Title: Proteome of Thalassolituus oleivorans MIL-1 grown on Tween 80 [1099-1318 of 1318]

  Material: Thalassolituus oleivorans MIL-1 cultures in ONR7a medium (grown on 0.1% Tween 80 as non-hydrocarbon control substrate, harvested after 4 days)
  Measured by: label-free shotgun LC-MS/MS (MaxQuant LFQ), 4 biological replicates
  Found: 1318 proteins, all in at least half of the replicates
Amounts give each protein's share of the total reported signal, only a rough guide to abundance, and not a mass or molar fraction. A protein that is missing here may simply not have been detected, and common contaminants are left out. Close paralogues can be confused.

glnE (Glutamate-ammonia-ligase adenylyltransferase): 33 ppm; TOL_1136 (PPP family metallophosphatase): 32 ppm; ribA (GTP cyclohydrolase-2): 32 ppm; TOL_3085 (Peptidase S1 and S6, chymotrypsin/Hap): 32 ppm; TOL_3405 (Anti-sigma K factor RskA C-terminal domain-containing protein): 32 ppm; TOL_1619 (Phosphoadenosine phosphosulfate reductase): 32 ppm; glpK (Glycerol kinase): 32 ppm; cpdA (3,5-cyclic adenosine monophosphate phosphodiesterase CpdA): 32 ppm; TOL_2755 (Restriction-modification system methylation subunit): 31 ppm; TOL_2812 (Short-chain dehydrogenase/reductase SDR): 31 ppm; TOL_0536 (Transposase IS66): 31 ppm; TOL_1606 (Biopolymer transport protein): 31 ppm; TOL_3329 (Uncharacterized protein): 31 ppm; TOL_1490 (Succinate dehydrogenase cytochrome b556 subunit): 30 ppm; TOL_0157 (CheY-like receiver protein): 30 ppm; TOL_1685 (Superoxide dismutase): 30 ppm; TOL_3659 (FecR protein domain-containing protein): 30 ppm; ihfA (Integration host factor subunit alpha): 30 ppm; TOL_3068 (Uncharacterized protein): 30 ppm; TOL_2021 (Uncharacterized protein): 30 ppm; TOL_3632 (Hydrolase, HAD-superfamily, subfamily IA, variant 3): 30 ppm; TOL_1664 (MotA/TolQ/ExbB proton channel): 30 ppm; TOL_0238 (Ubiquinone biosynthesis accessory factor UbiJ): 30 ppm; rnd (Ribonuclease D): 29 ppm; TOL_3270 (Glyceraldehyde 3-phosphate dehydrogenase): 29 ppm; rlmB (23S rRNA (guanosine-2-O-)-methyltransferase RlmB): 29 ppm; TOL_0366 (FHA domain-containing protein): 28 ppm; TOL_2207 (Cell wall biosynthesis glycosyltransferase): 28 ppm; coaE (Dephospho-CoA kinase): 28 ppm.
TOL_1144 (Uncharacterized protein): 28 ppm; ccmC (Heme exporter subunit CcmC): 28 ppm; TOL_1176 (Transcriptional regulator): 28 ppm; TOL_1120 (Outer membrane protein beta-barrel domain-containing protein): 28 ppm; uspA (Universal stress global response regulator): 27 ppm; trmA (tRNA/tmRNA (uracil-C(5))-methyltransferase): 27 ppm; TOL_0194 (ATP-binding protein): 27 ppm; TOL_3105 (Magnesium transporter MgtE): 27 ppm; TOL_2482 (CheW-like domain-containing protein): 27 ppm; TOL_0098 (TPR domain protein): 27 ppm; TOL_1044 (DUF4377 domain-containing protein): 26 ppm; TOL_3582 (CYTH domain-containing protein): 26 ppm; TOL_2784 (Glutamate synthase membrane protein): 26 ppm; ftsZ (Cell division protein FtsZ): 26 ppm; TOL_0928 (TRAM domain-containing protein): 26 ppm; TOL_3362 (CBS domain-containing protein): 26 ppm; TOL_1005 (Flavin reductase like domain-containing protein): 26 ppm; TOL_0927 (Cysteine synthase): 26 ppm; TOL_1868 (Uncharacterized protein): 26 ppm; TOL_3565 (DNA helicase): 26 ppm; TOL_0488 (Uncharacterized protein): 26 ppm; TOL_2262 (Dehydrogenase): 26 ppm; TOL_3306 (Uncharacterized protein): 25 ppm; cmk (Cytidylate kinase): 25 ppm; TOL_1687 (Chromate resistance exported protein): 25 ppm; TOL_0526 (Enoyl-CoA hydratase/isomerase): 25 ppm; TOL_2979 (Membrane-bound metallopeptidase): 25 ppm; dcd (Deoxycytidine triphosphate deaminase): 25 ppm; DosP (Multifuntional c-di-GMP phosphodiesterase,heme-regulated oxygen sensor and signal transduction membrane protein): 25 ppm.
TOL_0107 (Cytochrome P450): 25 ppm; TOL_2325 (UPF0761 membrane protein TOL_2325): 25 ppm; TOL_0527 (2-nitropropane dioxygenase): 25 ppm; xseA (Exodeoxyribonuclease 7 large subunit): 25 ppm; TOL_0338 (ATP-dependent DNA helicase RecQ): 25 ppm; TOL_1110 (Deoxyguanosinetriphosphate triphosphohydrolase): 24 ppm; TOL_1581 (Sensory box histidine kinase/response regulator): 24 ppm; TOL_3037 (Sulfurtransferase): 24 ppm; TOL_3144 (Riboflavin synthase subunit alpha): 24 ppm; TOL_2140 (Protein TolA): 24 ppm; TOL_2866 (NAD synthase): 24 ppm; TOL_0863 (KAP NTPase domain-containing protein): 24 ppm; TOL_1904 (HAD-superfamily hydrolase subfamily IIIA:Phosphatase kdsC): 24 ppm; TOL_1132 (DNA topoisomerase I): 24 ppm; TOL_1406 (Peptide ABC transporter, permease protein): 23 ppm; TOL_1558 (Uncharacterized protein): 23 ppm; TOL_2099 (Acyl-CoA thioesterase II): 23 ppm; TOL_1105 (Putative sodium symporter protein): 23 ppm; TOL_1519 (PrpE protein): 23 ppm; TOL_3093 (Organic solvents resistance ABC transporter permease): 23 ppm; nrdR (Transcriptional repressor NrdR): 23 ppm; TOL_0677 (dTDP-4-dehydrorhamnose reductase): 23 ppm; TOL_2516 (Flagellar motor switch protein FliG): 23 ppm; TOL_1152 (Acriflavin resistance protein): 23 ppm; TOL_3682 (Transglutaminase): 22 ppm; TOL_3035 (Flagellar motor component): 22 ppm; TOL_1650 (4-amino-4-deoxychorismate lyase): 22 ppm; TOL_0137 (Cell division ABC transporter, ATP-binding protein FtsE): 22 ppm; queF (NADPH-dependent 7-cyano-7-deazaguanine reductase): 22 ppm.
rmf (Ribosome modulation factor): 22 ppm; TOL_2047 (ATP-dependent RNA helicase): 22 ppm; TOL_1246 (Alpha/beta hydrolase fold protein): 21 ppm; TOL_1976 (Histidine triad family protein VC2075): 21 ppm; TOL_2431 (Phospholipid/glycerol acyltransferase domain-containing protein): 21 ppm; TOL_3607 (Signal transduction protein): 21 ppm; TOL_0193 (Uncharacterized protein): 21 ppm; TOL_3208 (Chemotaxis methyl-accepting receptor HlyB-like 4HB MCP domain-containing protein): 20 ppm; TOL_1607 (TonB C-terminal domain-containing protein): 20 ppm; TOL_1202 (Uncharacterized protein): 20 ppm; TOL_0709 (Flavin-binding family monooxygenase): 20 ppm; TOL_2417 (Urea carboxylase-associated protein 1): 20 ppm; TOL_2451 (Peptidase M48, Ste24p): 20 ppm; TOL_0263 (Adenylate cyclase class-I N-terminal domain-containing protein): 20 ppm; TOL_2880 (Riboflavin biosynthesis protein): 20 ppm; TOL_0838 (FAD-dependent pyridine nucleotide-disulfide oxidoreductase): 20 ppm; TOL_0749 (Patatin): 20 ppm; TOL_0034 (3-deoxy-D-manno-octulosonic-acid transferase): 19 ppm; TOL_1504 (HTH OST-type domain-containing protein): 19 ppm; TOL_1216 (Putative nucleotidyltransferase): 19 ppm; TOL_0145 (Phosphate ABC transporter permease): 19 ppm; rimO (Ribosomal protein S12 methylthiotransferase RimO): 19 ppm; TOL_1247 (Exodeoxyribonuclease I): 19 ppm; TOL_0812 (MutT gene product): 19 ppm; TOL_2830 (histidine kinase): 19 ppm; TOL_2082 (5-methylthioadenosine phosphorylase): 19 ppm; TOL_1988 (Signal transduction histidine kinase): 19 ppm; TOL_2749 (Restriction endonuclease, type I, EcoRI, R subunit/Type III): 18 ppm; TOL_2268 (Nucleoside-diphosphate-sugar epimerase): 18 ppm.
mnmG (tRNA uridine 5-carboxymethylaminomethyl modification enzyme MnmG): 18 ppm; TOL_0111 (Phosphatidylserine decarboxylase proenzyme): 18 ppm; TOL_1586 (Nucleoid-associated protein TOL_1586): 17 ppm; TOL_1263 (Uncharacterized protein): 17 ppm; TOL_1762 (General secretion pathway protein F): 17 ppm; TOL_0717 (Fatty oxidation complex, alpha subunit): 17 ppm; TOL_1983 (Sensory/regulatory protein RpfC): 17 ppm; TOL_2868 (Two-component response regulator PilR): 17 ppm; TOL_2156 (Acyl-CoA dehydrogenase): 16 ppm; TOL_1353 (Uncharacterized protein TP-0789 domain-containing protein): 16 ppm; TOL_0972 (Magnesium and cobalt efflux protein CorC): 16 ppm; TOL_2401 (Putative glucose-6-phosphate 1-epimerase): 16 ppm; TOL_0646 (Ribosomal subunit interface protein): 16 ppm; TOL_0192 (Protein kinase putative): 16 ppm; TOL_0763 (Methyl-accepting chemotaxis protein): 16 ppm; TOL_0365 (Protein kinase domain-containing protein): 16 ppm; TOL_3106 (Dual-action ribosomal maturation protein DarP): 16 ppm; TOL_1125 (DUF5610 domain-containing protein): 16 ppm; dxr (1-deoxy-D-xylulose 5-phosphate reductoisomerase): 16 ppm; TOL_3224 (DNA repair protein radA): 15 ppm; TOL_2319 (Patatin): 15 ppm; TOL_0391 (Protein serine/threonine phosphatase): 15 ppm; TOL_2019 (START domain-containing protein): 15 ppm; TOL_0431 (IrrE N-terminal-like domain-containing protein): 15 ppm; TOL_3050 (Guanylate cyclase domain-containing protein): 14 ppm; mnmC (tRNA 5-methylaminomethyl-2-thiouridine biosynthesis bifunctional protein MnmC): 14 ppm; TOL_2519 (Fis family two component sigma-54 specific transcriptional regulator): 14 ppm; TOL_2760 (MotA/TolQ/ExbB proton channel family protein): 14 ppm; TOL_2158 (histidine kinase): 14 ppm.
TOL_2085 (TetR family transcriptional regulator): 14 ppm; TOL_0283 (Uncharacterized protein): 14 ppm; TOL_0018 (D,D-heptose 1,7-bisphosphate phosphatase): 13 ppm; TOL_1118 (MutT/NUDIX family protein): 13 ppm; TOL_0058 (Transglutaminase-like domain-containing protein): 13 ppm; TOL_2389 (Anti-bacteriophage protein A/HamA C-terminal domain-containing protein): 13 ppm; rlmN (Dual-specificity RNA methyltransferase RlmN): 13 ppm; lptE (LPS-assembly lipoprotein LptE): 13 ppm; TOL_1416 (DUF4194 domain-containing protein): 13 ppm; TOL_2650 (histidine kinase): 12 ppm; TOL_2723 (Dihydropteroate synthase): 12 ppm; TOL_2504 (Anti-sigma F factor antagonist): 12 ppm; rnhA (Ribonuclease H): 12 ppm; TOL_2858 (ATPase of the AAA+ class): 12 ppm; TOL_0883 (Uncharacterized protein): 12 ppm; TOL_0897 (Putative lipoprotein): 12 ppm; lptD (LPS-assembly protein LptD): 12 ppm; TOL_1392 (Alginate export domain-containing protein): 11 ppm; TOL_1396 (UPF0176 protein TOL_1396): 11 ppm; lpxC (UDP-3-O-[3-hydroxymyristoyl] N-acetylglucosamine deacetylase): 11 ppm; TOL_1354 (Lipoprotein): 11 ppm; TOL_2809 (FAD-binding deoxyribodipyrimidine photolyase): 11 ppm; TOL_2595 (Putative chemotaxis protein methyltransferase): 11 ppm; TOL_1474 (AsmA domain-containing protein): 10 ppm; TOL_0181 (Uncharacterized protein): 10 ppm; TOL_1104 (Esterase/lipase/thioesterase family protein): 10 ppm; TOL_3103 (Nucleotide-binding protein TOL_3103): 10 ppm; TOL_0353 (Uncharacterized protein): 9.9 ppm; TOL_0278 (CheW-like domain-containing protein): 9.9 ppm.
TOL_0697 (ROK): 9.6 ppm; TOL_2025 (Beta-lactamase domain protein): 9.5 ppm; TOL_1987 (Response regulator): 8.9 ppm; TOL_0956 (Enoyl-CoA hydratase): 8.4 ppm; TOL_0437 (CinA domain protein): 8.4 ppm; TOL_3084 (GTP cyclohydrolase 1 type 2 homolog): 8.3 ppm; TOL_2578 (O-antigen polymerase): 8.3 ppm; TOL_2567 (Putative glycosyl transferase): 8 ppm; lptA (Lipopolysaccharide export system protein LptA): 8 ppm; TOL_3307 (Uncharacterized protein): 7.9 ppm; TOL_3515 (Phage tail collar): 7.7 ppm; TOL_3681 (Uncharacterized protein): 7.6 ppm; TOL_3516 (Phage tail collar): 7.6 ppm; TOL_2985 (Metal ion transporter MIT family protein): 7.5 ppm; TOL_1042 (Uncharacterized protein): 7.5 ppm; TOL_3514 (Microcystin dependent protein MdpB): 6.6 ppm; TOL_0304 (Penicillin-binding protein 1B): 6.3 ppm; TOL_2134 (Quinolinate synthase): 6.1 ppm; TOL_0590 (Flagellar assembly T-like protein): 5.8 ppm; TOL_1170 (Flavoprotein): 5.5 ppm; TOL_3080 (DUF808 domain-containing protein): 5.5 ppm; TOL_0872 (Putative proteasome-type protease): 5.3 ppm; TOL_2667 (Glutathione S-transferase domain protein): 5.2 ppm; TOL_0256 (Class I cytochrome c): 5.1 ppm; TOL_3239 (Type IV pilus biogenesis protein PilP): 5 ppm; TOL_1899 (JmjC domain-containing protein): 4.8 ppm; modC (Molybdenum import ATP-binding protein ModC): 4.8 ppm; TOL_0605 (Peptidyl-tRNA hydrolase domain protein): 4.7 ppm; TOL_2372 (Transcriptional regulator): 4.7 ppm.
TOL_3212 (Zn-dependent protease): 4.4 ppm; TOL_3187 (SSD domain-containing protein): 4.1 ppm; TOL_1947 (Uncharacterized protein): 3.7 ppm; TOL_1153 (Multidrug resistance protein MdtA-like barrel-sandwich hybrid domain-containing protein): 3.7 ppm; TOL_0628 (Alkaline phosphatase): 3.3 ppm; TOL_2006 (Cbb3-type cytochrome oxidase maturation protein): 3.1 ppm; TOL_2275 (Uncharacterized protein): 3 ppm; TOL_2321 (Lipoprotein): 2.9 ppm; TOL_1846 (Solute-binding protein family 5 domain-containing protein): 2.5 ppm; mnmE (tRNA modification GTPase MnmE): 2.5 ppm; TOL_0602 (Aminoglycoside phosphotransferase): 2.3 ppm; TOL_1626 (DUF4124 domain-containing protein): 2.1 ppm; TOL_0705 (Cob(I)alamin adenolsyltransferase/cobinamide ATP-dependent adenolsyltransferase): 2 ppm; TOL_1212 (GST N-terminal domain-containing protein): 1.7 ppm; TOL_1059 (Response regulator receiver modulated diguanylate cyclase): 1.6 ppm; TOL_1094 (Multi-sensor hybrid histidine kinase): 1.2 ppm; TOL_1757 (Type II secretion system protein K): 0.59 ppm.